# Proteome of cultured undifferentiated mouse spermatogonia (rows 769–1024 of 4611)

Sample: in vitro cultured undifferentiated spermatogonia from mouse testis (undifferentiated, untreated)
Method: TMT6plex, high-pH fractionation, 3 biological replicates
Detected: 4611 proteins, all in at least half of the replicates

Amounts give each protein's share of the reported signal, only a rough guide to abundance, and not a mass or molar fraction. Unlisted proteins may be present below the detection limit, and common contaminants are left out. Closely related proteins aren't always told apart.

symbol	protein id	protein name	amount (ppm)
Smu1	Q3UKJ7	WD40 repeat-containing protein SMU1	350
Psmc4	P54775	26S proteasome regulatory subunit 6B	350
Gsr	P47791	Glutathione reductase, mitochondrial	350
RTRAF	Q9CQE8	RNA transcription, translation and transport factor protein	350
Sall4	Q8BX22	Sal-like protein 4	350
Eif2b3	B1AUN2	Translation initiation factor eIF2B subunit gamma	350
U2af2	P26369	Splicing factor U2AF 65 kDa subunit	350
Gnpda1	O88958	Glucosamine-6-phosphate deaminase 1	350
Ptbp1	P17225	Polypyrimidine tract-binding protein 1	350
Mcam	Q8R2Y2	Cell surface glycoprotein MUC18	350
Gemin5	Q8BX17	Gem-associated protein 5	350
Acta1/Actc1/Actg2/…	P68134	Actin, alpha skeletal muscle	350
Anp32b	Q9EST5	Acidic leucine-rich nuclear phosphoprotein 32 family member B	350
Erlin2	Q8BFZ9	Erlin-2	350
Rpl27a	P14115	Large ribosomal subunit protein uL15	350
Cluh	Q5SW19	Clustered mitochondria protein homolog	350
Idh3b	Q91VA7	Isocitrate dehydrogenase	350
Vapb	Q9QY76	Vesicle-associated membrane protein-associated protein B	340
Prdx6	O08709	Peroxiredoxin-6	340
Stub1	Q9WUD1	E3 ubiquitin-protein ligase CHIP	340
Atp5pf	P97450	ATP synthase peripheral stalk subunit F6, mitochondrial	340
Ap2a2	P17427	AP-2 complex subunit alpha-2	340
Champ1	Q8K327	Chromosome alignment-maintaining phosphoprotein 1	340
Nol6	Q8R5K4	Nucleolar protein 6	340
Dis3	Q9CSH3	Exosome complex exonuclease RRP44	340
Uso1	Q9Z1Z0	General vesicular transport factor p115	340
Eif3e	P60229	Eukaryotic translation initiation factor 3 subunit E	340
Dazap1	Q9JII5	DAZ-associated protein 1	340
Nup50	Q9JIH2	Nuclear pore complex protein Nup50	340
Elavl1	P70372	ELAV-like protein 1	340
Crocc	Q8CJ40	Rootletin	340
Trnt1	Q8K1J6	CCA tRNA nucleotidyltransferase 1, mitochondrial	340
Ylpm1	Q9R0I7	YLP motif-containing protein 1	340
Got1	P05201	Aspartate aminotransferase, cytoplasmic	340
Ncbp2	Q9CQ49	Nuclear cap-binding protein subunit 2	340
Timm44	O35857	Mitochondrial import inner membrane translocase subunit TIM44	340
Dmrt1	Q9QZ59	Doublesex- and mab-3-related transcription factor 1	340
Ube2k	P61087	Ubiquitin-conjugating enzyme E2 K	340
Vbp1	P61759	Prefoldin subunit 3	340
Nap1l1	P28656	Nucleosome assembly protein 1-like 1	340
Tra2b	P62996	Transformer-2 protein homolog beta	340
Isyna1	Q9JHU9	Inositol-3-phosphate synthase 1	340
Ppie	Q9QZH3	Peptidyl-prolyl cis-trans isomerase E	340
Cars1	Q9ER72	Cysteine--tRNA ligase, cytoplasmic	340
Dnajc2	P54103	DnaJ homolog subfamily C member 2	340
Kif11	Q6P9P6	Kinesin-like protein KIF11	340
Hp1bp3	Q3TEA8	Heterochromatin protein 1-binding protein 3	330
Ilf2	Q9CXY6	Interleukin enhancer-binding factor 2	330
Gls	D3Z7P3	Glutaminase kidney isoform, mitochondrial	330
Srsf10	Q9R0U0	Serine/arginine-rich splicing factor 10	330
Dnajc10	Q9DC23	DnaJ homolog subfamily C member 10	330
Bag6	Q9Z1R2	Large proline-rich protein BAG6	330
Sugt1	Q9CX34	Protein SGT1 homolog	330
Nit2	Q9JHW2	Omega-amidase NIT2	330
Pcbp1	P60335	Poly(rC)-binding protein 1	330
Ubfd1	Q78JW9	Ubiquitin domain-containing protein UBFD1	330
Zfp217	Q3U0X6	Zinc finger protein 217	330
Prrc2a	Q7TSC1	Protein PRRC2A	330
Etf1	Q8BWY3	Eukaryotic peptide chain release factor subunit 1	330
Tfrc	Q62351	Transferrin receptor protein 1	330
Snx1	Q9WV80	Sorting nexin-1	330
Ssbp1	Q9CYR0	Single-stranded DNA-binding protein, mitochondrial	330
Nkrf	Q8BY02	NF-kappa-B-repressing factor	330
Oga	Q9EQQ9	Protein O-GlcNAcase	330
Ewsr1	Q61545	RNA-binding protein EWS	330
Ubr2	Q6WKZ8	E3 ubiquitin-protein ligase UBR2	330
Ptk7	Q8BKG3	Inactive tyrosine-protein kinase 7	330
Zc3h11a	Q6NZF1	Zinc finger CCCH domain-containing protein 11A	330
Hdlbp	Q8VDJ3	Vigilin	330
Srsf9	Q9D0B0	Serine/arginine-rich splicing factor 9	330
Rab7a	P51150	Ras-related protein Rab-7a	330
Tacc3	Q9JJ11	Transforming acidic coiled-coil-containing protein 3	330
Gsta4	P24472	Glutathione S-transferase A4	330
Anapc1	P53995	Anaphase-promoting complex subunit 1	330
Slc3a2	P10852	Amino acid transporter heavy chain SLC3A2	320
Rnh1	Q91VI7	Ribonuclease inhibitor	320
Wars1	P32921	Tryptophan--tRNA ligase, cytoplasmic	320
Surf6	P70279	Surfeit locus protein 6	320
Srprb	P47758	Signal recognition particle receptor subunit beta	320
Ddx50	Q99MJ9	ATP-dependent RNA helicase DDX50	320
Ncor2	F8VQL9	Nuclear receptor corepressor 2	320
Dnajc8	Q6NZB0	DnaJ homolog subfamily C member 8	320
Tbc1d15	Q9CXF4	TBC1 domain family member 15	320
Psma4	Q9R1P0	Proteasome subunit alpha type-4	320
Pds5a	Q6A026	Sister chromatid cohesion protein PDS5 homolog A	320
Rhoa	Q9QUI0	Transforming protein RhoA	320
Dbnl	Q62418	Drebrin-like protein	320
Wdr37	Q8CBE3	WD repeat-containing protein 37	320
Lsm4	Q9QXA5	U6 snRNA-associated Sm-like protein LSm4	320
Ddx6	P54823	Probable ATP-dependent RNA helicase DDX6	320
Lgals1	P16045	Galectin-1	320
Psmb4	P99026	Proteasome subunit beta type-4	320
Golgb1	E9PVZ8	Golgin B1	320
Prkar1a	Q9DBC7	cAMP-dependent protein kinase type I-alpha regulatory subunit	320
Ranbp3	Q9CT10	Ran-binding protein 3	320
Sec22b	O08547	Vesicle-trafficking protein SEC22b	320
Rps17	P63276	Small ribosomal subunit protein eS17	320
Pmpca	Q9DC61	Mitochondrial-processing peptidase subunit alpha	320
Mapk1	P63085	Mitogen-activated protein kinase 1	310
Cd2ap	Q9JLQ0	CD2-associated protein	310
Cpt2	P52825	Carnitine O-palmitoyltransferase 2, mitochondrial	310
Ddx20	Q9JJY4	Probable ATP-dependent RNA helicase DDX20	310
Cyc1	Q9D0M3	Cytochrome c1, heme protein, mitochondrial	310
Aldoc	P05063	Fructose-bisphosphate aldolase C	310
Clpp	O88696	ATP-dependent Clp protease proteolytic subunit, mitochondrial	310
Drg1	P32233	Developmentally-regulated GTP-binding protein 1	310
Hk1	P17710	Hexokinase-1	310
Ppp2ca	P63330	Serine/threonine-protein phosphatase 2A catalytic subunit alpha isoform	310
Rab2a	P53994	Ras-related protein Rab-2A	310
Por	P37040	NADPH--cytochrome P450 reductase	310
Ube2i	P63280	SUMO-conjugating enzyme UBC9	310
Dkc1	Q9ESX5	H/ACA ribonucleoprotein complex subunit DKC1	310
Snrpg	P62309	Small nuclear ribonucleoprotein G	310
Clpx	Q9JHS4	ATP-dependent clpX-like chaperone, mitochondrial	310
Crabp1	P62965	Cellular retinoic acid-binding protein 1	310
Hmbs	P22907	Porphobilinogen deaminase	310
Kif4	P33174	Chromosome-associated kinesin KIF4	310
Snrnp70	Q62376	U1 small nuclear ribonucleoprotein 70 kDa	310
Ubap2	Q91VX2	Ubiquitin-associated protein 2	310
Rdx	P26043	Radixin	310
Prpf40a	Q9R1C7	Pre-mRNA-processing factor 40 homolog A	310
H1-2	P15864	Histone H1.2	310
Ccar2	Q8VDP4	Cell cycle and apoptosis regulator protein 2	310
Glul	P15105	Glutamine synthetase	310
Txnrd3	Q99MD6	Thioredoxin reductase 3	310
Ptges3	Q9R0Q7	Prostaglandin E synthase 3	310
Pnma5	Q5DTT8	Paraneoplastic antigen-like protein 5	310
Zc3h15	Q3TIV5	Zinc finger CCCH domain-containing protein 15	310
Ppp2r1b	Q7TNP2	Serine/threonine-protein phosphatase 2A 65 kDa regulatory subunit A beta isoform	310
Hmgcs1	Q8JZK9	Hydroxymethylglutaryl-CoA synthase, cytoplasmic	310
Lman1	Q9D0F3	Protein ERGIC-53	300
Xpo5	Q924C1	Exportin-5	300
Hnrnpul1	Q8VDM6	Heterogeneous nuclear ribonucleoprotein U-like protein 1	300
Suclg1	Q9WUM5	Succinate--CoA ligase [ADP/GDP-forming] subunit alpha, mitochondrial	300
Oat	P29758	Ornithine aminotransferase, mitochondrial	300
Dnm1l	Q8K1M6	Dynamin-1-like protein	300
Rps14	P62264	Small ribosomal subunit protein uS11	300
Snrpd3	P62320	Small nuclear ribonucleoprotein Sm D3	300
Csk	P41241	Tyrosine-protein kinase CSK	300
Sin3a	Q60520	Paired amphipathic helix protein Sin3a	300
Nars1	Q8BP47	Asparagine--tRNA ligase, cytoplasmic	300
Pdcd5	P56812	Programmed cell death protein 5	300
Fkbp1a	P26883	Peptidyl-prolyl cis-trans isomerase FKBP1A	300
Larp1	Q6ZQ58	La-related protein 1	300
Gnl1	P36916	Guanine nucleotide-binding protein-like 1	300
Cyrib	Q921M7	CYFIP-related Rac1 interactor B	300
Psmb5	O55234	Proteasome subunit beta type-5	300
Tut1	Q8R3F9	Speckle targeted PIP5K1A-regulated poly(A) polymerase	300
Eif3j1/Eif3j2	Q3UGC7	Eukaryotic translation initiation factor 3 subunit J-A	300
Txnl1	Q8CDN6	Thioredoxin-like protein 1	300
Cfdp1	O88271	Craniofacial development protein 1	300
Morc3	F7BJB9	MORC family CW-type zinc finger protein 3	300
Cdc40	Q9DC48	Pre-mRNA-processing factor 17	300
Sh3gl1	Q62419	Endophilin-A2	300
Dhx29	Q6PGC1	ATP-dependent RNA helicase DHX29	300
Suz12	Q80U70	Polycomb protein Suz12	300
Metap1	Q8BP48	Methionine aminopeptidase 1	300
Psmb1	O09061	Proteasome subunit beta type-1	300
Cul7	Q8VE73	Cullin-7	300
Elp2	Q91WG4	Elongator complex protein 2	300
Nxf2	Q99MW6	Tip-associated protein	300
Atp6v1c1	Q9Z1G3	V-type proton ATPase subunit C 1	300
Ap2m1	P84091	AP-2 complex subunit mu	300
Lrrc59	Q922Q8	Leucine-rich repeat-containing protein 59	300
Map2k1	P31938	Dual specificity mitogen-activated protein kinase kinase 1	300
Tbcb	Q9D1E6	Tubulin-folding cofactor B	300
Akr1a1	Q9JII6	Aldo-keto reductase family 1 member A1	290
Get3	O54984	ATPase GET3	290
Dazl	Q64368	Deleted in azoospermia-like	290
Luc7l2	Q7TNC4	Putative RNA-binding protein Luc7-like 2	290
Cdk1	P11440	Cyclin-dependent kinase 1	290
Banf1	O54962	Barrier-to-autointegration factor	290
U2af1	Q9D883	Splicing factor U2AF 35 kDa subunit	290
Brd3	Q8K2F0	Bromodomain-containing protein 3	290
Acy1	Q99JW2	Aminoacylase-1	290
Alyref	O08583	THO complex subunit 4	290
Rac1/Rac3/Rac2	P63001	Ras-related C3 botulinum toxin substrate 1	290
Polr1a	O35134	DNA-directed RNA polymerase I subunit RPA1	290
Rrp1b	Q91YK2	Ribosomal RNA processing protein 1 homolog B	290
Dnttip2	Q8R2M2	Deoxynucleotidyltransferase terminal-interacting protein 2	290
Rpl10	Q6ZWV3	Large ribosomal subunit protein uL16	290
Emc8	O70378	ER membrane protein complex subunit 8	290
Dhfr	P00375	Dihydrofolate reductase	290
Ppp2r2a	Q6P1F6	Serine/threonine-protein phosphatase 2A 55 kDa regulatory subunit B alpha isoform	290
Cpsf6	Q6NVF9	Cleavage and polyadenylation specificity factor subunit 6	290
Celf1	P28659	CUGBP Elav-like family member 1	290
Snx6	Q6P8X1	Sorting nexin-6	290
Erap1	Q9EQH2	Endoplasmic reticulum aminopeptidase 1	290
Sec63	Q8VHE0	Translocation protein SEC63 homolog	290
Ercc3	P49135	General transcription and DNA repair factor IIH helicase/translocase subunit XPB	290
Rps27	Q6ZWU9	Small ribosomal subunit protein eS27	290
Psmb7	P70195	Proteasome subunit beta type-7	290
Rbm8a	Q9CWZ3	RNA-binding protein 8A	290
Prkdc	P97313	DNA-dependent protein kinase catalytic subunit	290
Nrdc	Q8BHG1	Nardilysin	290
Prim1	P20664	DNA primase small subunit	290
Srpk1	O70551	SRSF protein kinase 1	290
Ogdhl	B2RXT3	2-oxoglutarate dehydrogenase-like, mitochondrial	290
Cops2	P61202	COP9 signalosome complex subunit 2	290
Nsf	P46460	Vesicle-fusing ATPase	290
Skp1	Q9WTX5	S-phase kinase-associated protein 1	280
Rbm10	Q99KG3	RNA-binding protein 10	280
Ahsa1	Q8BK64	Activator of 90 kDa heat shock protein ATPase homolog 1	280
Tardbp	Q921F2	TAR DNA-binding protein 43	280
Magohb/Magoh	Q9CQL1	Protein mago nashi homolog 2	280
Anxa7	Q07076	Annexin A7	280
Glo1	Q9CPU0	Lactoylglutathione lyase	280
Myef2	Q8C854	Myelin expression factor 2	280
Pmpcb	Q9CXT8	Mitochondrial-processing peptidase subunit beta	280
Dock7	Q8R1A4	Dedicator of cytokinesis protein 7	280
Stau1	Q9Z108	Double-stranded RNA-binding protein Staufen homolog 1	280
Herc2	Q4U2R1	E3 ubiquitin-protein ligase HERC2	280
Hsd17b12	O70503	Very-long-chain 3-oxoacyl-CoA reductase	280
Ebna1bp2	Q9D903	Probable rRNA-processing protein EBP2	280
Setx	A2AKX3	Probable helicase senataxin	280
Pold3	Q9EQ28	DNA polymerase delta subunit 3	280
Fmr1	P35922	Fragile X messenger ribonucleoprotein 1	280
Rfc3	Q8R323	Replication factor C subunit 3	280
Nln	Q91YP2	Neurolysin, mitochondrial	280
Nutf2	P61971	Nuclear transport factor 2	280
Snrnp40	Q6PE01	U5 small nuclear ribonucleoprotein 40 kDa protein	280
Gcn1	E9PVA8	Stalled ribosome sensor GCN1	280
Marcksl1	P28667	MARCKS-related protein	280
Hnrnpll	Q921F4	Heterogeneous nuclear ribonucleoprotein L-like	280
Tdrd1	Q99MV1	Tudor domain-containing protein 1	280
Cops6	O88545	COP9 signalosome complex subunit 6	280
Aldh7a1	Q9DBF1	Alpha-aminoadipic semialdehyde dehydrogenase	280
Pygl	Q9ET01	Glycogen phosphorylase, liver form	280
Ola1	Q9CZ30	Obg-like ATPase 1	280
Snu13	Q9D0T1	NHP2-like protein 1	280
Nampt	Q99KQ4	Nicotinamide phosphoribosyltransferase	280
Rab11b	P46638	Ras-related protein Rab-11B	280
Rab14	Q91V41	Ras-related protein Rab-14	280
Xlr5c	Q9JJR2	X-linked lymphocyte-regulated protein 5C	280
Ube4b	Q9ES00	Ubiquitin conjugation factor E4 B	280
Rif1	Q6PR54	Telomere-associated protein RIF1	280
Nol8	Q3UHX0	Nucleolar protein 8	280
Rps15	P62843	Small ribosomal subunit protein uS19	280
Mat2a	Q3THS6	S-adenosylmethionine synthase isoform type-2	280
Tnks1bp1	P58871	182 kDa tankyrase-1-binding protein	270
Pald1	P70261	Paladin	270
Eif1ax/Eif1a	Q8BMJ3	Eukaryotic translation initiation factor 1A, X-chromosomal	270
Elavl2/Elavl4	Q60899	ELAV-like protein 2	270
H2az2/H2az1	Q3THW5	Histone H2A.V	270
Ensa	P60840	Alpha-endosulfine	270
Ppat	Q8CIH9	Amidophosphoribosyltransferase	270
Esd	Q9R0P3	S-formylglutathione hydrolase	270
Cstf3	Q99LI7	Cleavage stimulation factor subunit 3	270
Cnbp	P53996	CCHC-type zinc finger nucleic acid binding protein	270
Nup85	Q8R480	Nuclear pore complex protein Nup85	270
Srp72	F8VQC1	Signal recognition particle subunit SRP72	270
Tkt	P40142	Transketolase	270
Atad2	Q8CDM1	ATPase family AAA domain-containing protein 2	270
Gtf2f1	Q3THK3	General transcription factor IIF subunit 1	270
Sf3b6	P59708	Splicing factor 3B subunit 6	270
Npl	Q9DCJ9	N-acetylneuraminate lyase	270